== cyclin-dependent kinase 5 (CDK5) in Equus caballus [ENSECAP00000021772] ==

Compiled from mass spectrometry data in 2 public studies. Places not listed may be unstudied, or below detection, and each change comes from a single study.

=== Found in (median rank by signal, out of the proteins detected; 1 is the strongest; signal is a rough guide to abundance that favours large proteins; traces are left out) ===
myofibroblasts — no. 1800 of 3200 (1 study)
right atrium — no. 2300 of 4800 (1 study)
left ventricle — no. 2200 of 4500 (1 study)
right ventricle — no. 2300 of 4600 (1 study)
left atrium — no. 2400 of 4500 (1 study)